## Tb927.9.12070 – hypothetical protein, conserved, Trypanosoma brucei

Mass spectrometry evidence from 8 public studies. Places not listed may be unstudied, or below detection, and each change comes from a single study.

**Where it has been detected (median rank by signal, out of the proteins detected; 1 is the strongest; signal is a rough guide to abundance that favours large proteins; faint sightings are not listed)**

* cultured cells [#1000 of 3700 (4 studies, 720 to 1600)]
* bloodstream form [#1200 of 3900 (1 study)]

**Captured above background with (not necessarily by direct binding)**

* PABP1-TurboID pull-down vs untagged wild-type control [streptavidin pull-downs of biotinylated proteins from Trypanosoma brucei bloodstream-form cells]: quantified only in PABP1 bait (n=3)
* CARP3-BirA* proximity labelling vs control [streptavidin pull-downs from Trypanosoma brucei bloodstream forms]: 2.5x (n=3)
* TbTOM1-mNeonGreen pull-down vs mNeonGreen alone [anti-mNeonGreen pull-downs from cryomilled Trypanosoma brucei cells]: 8.4x (n=2)
* ALPH1-TurboID (endogenous) vs parental cells without TurboID [streptavidin pull-downs from procyclic Trypanosoma brucei cells]: quantified only in ALPH1 endogenous (n=2)
* CMGC kinase-TurboID vs parental cells without TurboID [streptavidin pull-downs from procyclic Trypanosoma brucei cells]: quantified only in CMGC kinase bait (n=3)
* XRNA-mNeonGreen pull-down vs untagged wild-type cells [mNeonGreen-trap pull-downs from cryomilled procyclic Trypanosoma brucei cells]: 76x (n=4)